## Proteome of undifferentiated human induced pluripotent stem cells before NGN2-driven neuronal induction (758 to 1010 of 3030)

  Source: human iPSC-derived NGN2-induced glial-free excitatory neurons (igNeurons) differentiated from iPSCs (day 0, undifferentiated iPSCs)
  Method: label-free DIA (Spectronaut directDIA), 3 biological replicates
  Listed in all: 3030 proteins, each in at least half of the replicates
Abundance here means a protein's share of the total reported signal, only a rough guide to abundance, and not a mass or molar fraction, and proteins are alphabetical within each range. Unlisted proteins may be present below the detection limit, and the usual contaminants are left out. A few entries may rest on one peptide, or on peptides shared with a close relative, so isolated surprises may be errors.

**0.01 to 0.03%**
gene	protein name
AAAS	Aladin
ACO2	Aconitate hydratase, mitochondrial
ACSL3	Fatty acid CoA ligase Acsl3
ACTL6A	Actin-like protein 6A
ACTN1	Alpha-actinin-1
ACTN4	Alpha-actinin-4
ADAR	Double-stranded RNA-specific adenosine deaminase
ADRM1	Proteasomal ubiquitin receptor ADRM1
AIFM1	Apoptosis-inducing factor 1, mitochondrial
AIMP2	Aminoacyl tRNA synthase complex-interacting multifunctional protein 2
ALDH9A1	4-trimethylaminobutyraldehyde dehydrogenase
ANXA7	Annexin A7
AP1B1	AP-1 complex subunit beta-1
AP1G1	AP-1 complex subunit gamma-1
AP3B1	AP-3 complex subunit beta-1
AP3M1	AP-3 complex subunit mu-1
APMAP	Adipocyte plasma membrane-associated protein
ARG2	Arginase-2, mitochondrial
ARHGAP1	Rho GTPase-activating protein 1
ARL2	ADP-ribosylation factor-like protein 2
ASAP1	Arf-GAP with SH3 domain, ANK repeat and PH domain-containing protein 1
ATP5ME	ATP synthase F(0) complex subunit e, mitochondrial
ATP6V1A	V-type proton ATPase catalytic subunit A
BAG6	Large proline-rich protein BAG6
BASP1	Brain acid soluble protein 1
BAX	Apoptosis regulator BAX
BDH2	Dehydrogenase/reductase SDR family member 6
BTF3	Transcription factor BTF3
BZW2	eIF5-mimic protein 1
CASP3	Caspase-3
CCDC6	Coiled-coil domain-containing protein 6
CD2BP2	CD2 antigen cytoplasmic tail-binding protein 2
CDC5L	Cell division cycle 5-like protein
CDK1	Cyclin-dependent kinase 1
CHMP4B	Charged multivesicular body protein 4b
CIRBP	Cold-inducible RNA-binding protein
CISD2	CDGSH iron-sulfur domain-containing protein 2
CKAP5	Cytoskeleton-associated protein 5
CLIC4	Chloride intracellular channel protein 4
CLUH	Clustered mitochondria protein homolog
CMPK1	UMP-CMP kinase
CNOT1	CCR4-NOT transcription complex subunit 1
CNPY2	Protein canopy homolog 2
COPZ1	Coatomer subunit zeta-1
COTL1	Coactosin-like protein
COX7A2	Cytochrome c oxidase subunit 7A2, mitochondrial
CPOX	Oxygen-dependent coproporphyrinogen-III oxidase, mitochondrial
CPPED1	Serine/threonine-protein phosphatase CPPED1
CPSF1	Cleavage and polyadenylation specificity factor subunit 1
CSRP2	Cysteine and glycine-rich protein 2
CSTF3	Cleavage stimulation factor subunit 3
CTPS2	CTP synthase 2
CYB5R3	NADH-cytochrome b5 reductase 3
CYP51A1	Lanosterol 14-alpha demethylase
DAD1	Dolichyl-diphosphooligosaccharide--protein glycosyltransferase subunit DAD1
DAZAP1	DAZ-associated protein 1
DDAH2	Putative hydrolase DDAH2
DDT	D-dopachrome decarboxylase
DDX21	Nucleolar RNA helicase 2
DECR1	2,4-dienoyl-CoA reductase [(3E)-enoyl-CoA-producing], mitochondrial
DENR	Density-regulated protein
DIS3	Exosome complex exonuclease RRP44
DLD	Dihydrolipoyl dehydrogenase, mitochondrial
DNAJC11	DnaJ homolog subfamily C member 11
DNAJC8	DnaJ homolog subfamily C member 8
DYNC1LI1	Cytoplasmic dynein 1 light intermediate chain 1
EIF2S3	Eukaryotic translation initiation factor 2 subunit 3
EIF3L	Eukaryotic translation initiation factor 3 subunit L
EIF5B	Eukaryotic translation initiation factor 5B
ELOB	Elongin-B
EMC1	ER membrane protein complex subunit 1
EMG1	Ribosomal RNA small subunit methyltransferase NEP1
ENSA	Alpha-endosulfine
ETF1	Eukaryotic peptide chain release factor subunit 1
ETFB	Electron transfer flavoprotein subunit beta
EXOSC4	Exosome complex component RRP41
FBL	rRNA 2'-O-methyltransferase fibrillarin
FERMT2	Fermitin family homolog 2
FH	Fumarate hydratase, mitochondrial
FKBP10	Peptidyl-prolyl cis-trans isomerase FKBP10
FUBP3	Far upstream element-binding protein 3
G3BP2	Ras GTPase-activating protein-binding protein 2
GCA	Grancalcin
GET3	ATPase GET3
GLG1	Golgi apparatus protein 1
GMFB	Glia maturation factor beta
GMPS	GMP synthase [glutamine-hydrolyzing]
GNB2	Guanine nucleotide-binding protein G(I)/G(S)/G(T) subunit beta-2
GNL3	Guanine nucleotide-binding protein-like 3
GNPDA1	Glucosamine-6-phosphate deaminase 1
GORASP2	Golgi reassembly-stacking protein 2
GPX1	Glutathione peroxidase 1
GRB2	Growth factor receptor-bound protein 2
GRWD1	Glutamate-rich WD repeat-containing protein 1
GSPT2	Eukaryotic peptide chain release factor GTP-binding subunit ERF3B
HARS1	Histidine--tRNA ligase, cytoplasmic
HAT1	Histone acetyltransferase type B catalytic subunit
HDGF	Hepatoma-derived growth factor
HK2	Hexokinase-2
HLA-A	HLA class I histocompatibility antigen, A alpha chain
HM13	Signal peptide peptidase
HMOX1	Heme oxygenase 1
HNRNPH3	Heterogeneous nuclear ribonucleoprotein H3
HNRNPR	Heterogeneous nuclear ribonucleoprotein R
HSD17B10	3-hydroxyacyl-CoA dehydrogenase type-2
IDE	Insulin-degrading enzyme
IMMT	MICOS complex subunit MIC60
IPO7	Importin-7
ISYNA1	Inositol-3-phosphate synthase 1
ITGA6	Integrin alpha-6
ITGB1	Integrin beta-1
JUP	Junction plakoglobin
KPNA3	Importin subunit alpha-4
LAMC1	Laminin subunit gamma-1
LMAN1	Protein ERGIC-53
LPCAT1	Lysophosphatidylcholine acyltransferase 1
LPP	Lipoma-preferred partner
LRRC40	Leucine-rich repeat-containing protein 40
LUC7L	Putative RNA-binding protein Luc7-like 1
LYPLA1	Acyl-protein thioesterase 1
MAOA	Amine oxidase [flavin-containing] A
MAPRE1	Microtubule-associated protein RP/EB family member 1
MCCC2	Methylcrotonoyl-CoA carboxylase beta chain, mitochondrial
MCM7	DNA replication licensing factor MCM7
MDN1	Midasin
MFGE8	Lactadherin
MRPS23	Small ribosomal subunit protein mS23
MSH6	DNA mismatch repair protein Msh6
MTHFD1L	Monofunctional C1-tetrahydrofolate synthase, mitochondrial
MYCBP2	E3 ubiquitin-protein ligase MYCBP2
MYG1	MYG1 exonuclease
MYH10	Myosin-10
NAMPT	Nicotinamide phosphoribosyltransferase
NAT10	RNA cytidine acetyltransferase
NDUFS1	NADH-ubiquinone oxidoreductase 75 kDa subunit, mitochondrial
NIPSNAP1	Protein NipSnap homolog 1
NME1	Nucleoside diphosphate kinase A
NOLC1	Nucleolar and coiled-body phosphoprotein 1
NOP56	Nucleolar protein 56
NPTN	Neuroplastin
NRDC	Nardilysin
NSF	Vesicle-fusing ATPase
NUBP1	Cytosolic Fe-S cluster assembly factor NUBP1
NUCB1	Nucleobindin-1
NUDT5	ADP-sugar pyrophosphatase
NUP35	Nucleoporin NUP35
NUP37	Nucleoporin Nup37
NUP93	Nuclear pore complex protein Nup93
OCIAD2	OCIA domain-containing protein 2
OTUB1	Ubiquitin thioesterase OTUB1
OXSR1	Serine/threonine-protein kinase OSR1
PABPC1	Polyadenylate-binding protein 1
PAFAH1B1	Platelet-activating factor acetylhydrolase IB subunit beta
PAK1	Serine/threonine-protein kinase PAK 1
PALS2	Protein PALS2
PCDH1	Protocadherin-1
PCNP	PEST proteolytic signal-containing nuclear protein
PDAP1	28 kDa heat- and acid-stable phosphoprotein
PDHA1	Pyruvate dehydrogenase E1 component subunit alpha, somatic form, mitochondrial
PDLIM1	PDZ and LIM domain protein 1
PDLIM7	PDZ and LIM domain protein 7
PES1	Pescadillo homolog
PFDN2	Prefoldin subunit 2
PFDN6	Prefoldin subunit 6
PFKP	ATP-dependent 6-phosphofructokinase, platelet type
PGAM5	Serine/threonine-protein phosphatase PGAM5, mitochondrial
PGM2L1	Glucose 1,6-bisphosphate synthase
PLIN3	Perilipin-3
PLK1	Serine/threonine-protein kinase PLK1
PMPCB	Mitochondrial-processing peptidase subunit beta
POR	NADPH--cytochrome P450 reductase
PPP1CA	Serine/threonine-protein phosphatase PP1-alpha catalytic subunit
PPP1R12A	Protein phosphatase 1 regulatory subunit 12A
PPP1R7	Protein phosphatase 1 regulatory subunit 7
PRPS1	Ribose-phosphate pyrophosphokinase 1
PRPSAP2	Phosphoribosyl pyrophosphate synthase-associated protein 2
PSIP1	PC4 and SFRS1-interacting protein
PSMC1	26S proteasome regulatory subunit 4
PSMD4	26S proteasome non-ATPase regulatory subunit 4
PSME3	Proteasome activator complex subunit 3
PSPH	Phosphoserine phosphatase
PTK7	Inactive tyrosine-protein kinase 7
RAB10	Ras-related protein Rab-10
RAB13	Ras-related protein Rab-13
RAB3GAP2	Rab3 GTPase-activating protein non-catalytic subunit
RAB5C	Ras-related protein Rab-5C
RBM12	RNA-binding protein 12
RDH11	Retinol dehydrogenase 11
RHOA	Transforming protein RhoA
RHOT1	Mitochondrial Rho GTPase 1
RNH1	Ribonuclease inhibitor
RPA2	Replication protein A 32 kDa subunit
RPA3	Replication protein A 14 kDa subunit
RPL36A	Large ribosomal subunit protein eL42
RPL37A	Large ribosomal subunit protein eL43
RPL3L	Ribosomal protein uL3-like
RPN2	Dolichyl-diphosphooligosaccharide--protein glycosyltransferase subunit 2
RPS15	Small ribosomal subunit protein uS19
RPS28	Small ribosomal subunit protein eS28
RRM1	Ribonucleoside-diphosphate reductase large subunit
RTRAF	RNA transcription, translation and transport factor protein
SART3	Spliceosome associated factor 3, U4/U6 recycling protein
SCD	Stearoyl-CoA desaturase
SEC24C	Protein transport protein Sec24C
SEC61B	Protein transport protein Sec61 subunit beta
SF1	Splicing factor 1
SLC25A13	Electrogenic aspartate/glutamate antiporter SLC25A13, mitochondrial
SLC39A14	Metal cation symporter ZIP14
SMARCB1	SWI/SNF-related matrix-associated actin-dependent regulator of chromatin subfamily B member 1
SNRPF	Small nuclear ribonucleoprotein F
SNX12	Sorting nexin-12
SOD1	Superoxide dismutase [Cu-Zn]
SOX2	Transcription factor SOX-2
SPCS3	Signal peptidase complex subunit 3
SRP54	Signal recognition particle subunit SRP54
SRSF9	Serine/arginine-rich splicing factor 9
SSR1	Translocon-associated protein subunit alpha
SSR4	Translocon-associated protein subunit delta
SSRP1	FACT complex subunit SSRP1
STK26	Serine/threonine-protein kinase 26
SURF4	Surfeit locus protein 4
TAGLN	Transgelin
TCOF1	Treacle protein
THY1	Thy-1 membrane glycoprotein
TIA1	Cytotoxic granule associated RNA binding protein TIA1
TIAL1	Nucleolysin TIAR
TIMM13	Mitochondrial import inner membrane translocase subunit Tim13
TJP2	Tight junction protein 2
TMED10	Transmembrane emp24 domain-containing protein 10
TMEM33	Transmembrane protein 33
TMTC3	Protein O-mannosyl-transferase TMTC3
TMX1	Thioredoxin-related transmembrane protein 1
TPM3	Tropomyosin alpha-3 chain
TRMT112	Multifunctional methyltransferase subunit TRM112-like protein
TSN	Translin
TSR1	Pre-rRNA-processing protein TSR1 homolog
TTLL12	Tubulin--tyrosine ligase-like protein 12
TUBB3	Tubulin beta-3 chain
TUBB8	Tubulin beta-8 chain
TXNDC9	Thioredoxin domain-containing protein 9
U2SURP	U2 snRNP-associated SURP motif-containing protein
UBE2L3	Ubiquitin-conjugating enzyme E2 L3
UBL5	Ubiquitin-like protein 5
UBR4	E3 ubiquitin-protein ligase UBR4
UBR5	E3 ubiquitin-protein ligase UBR5
UBXN1	UBX domain-containing protein 1
UMPS	Uridine 5'-monophosphate synthase
USP10	Ubiquitin carboxyl-terminal hydrolase 10
VPS29	Vacuolar protein sorting-associated protein 29
VPS35	Vacuolar protein sorting-associated protein 35
VRTN	Vertnin
WBP11	WW domain-binding protein 11
YTHDF2	YTH domain-containing family protein 2